**gex-3 (Membrane-associated protein gex-3), Caenorhabditis elegans**

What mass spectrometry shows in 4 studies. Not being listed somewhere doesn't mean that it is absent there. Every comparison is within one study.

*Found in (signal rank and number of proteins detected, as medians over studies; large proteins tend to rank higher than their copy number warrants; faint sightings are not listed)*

* young adult; #2000 of 5400 (1 study)
* whole animal; #3200 of 6000 (1 study)

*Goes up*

* day 6 vs day 0, wild type, in insoluble protein aggregates from Caenorhabditis elegans: 1.8x (n=3)

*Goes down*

* added Sip1 vs no added chaperone, in insoluble fraction of lysate from non-synchronized hsp-17 deletion Caenorhabditis elegans heated at 37 °C: 1.8x (n=4)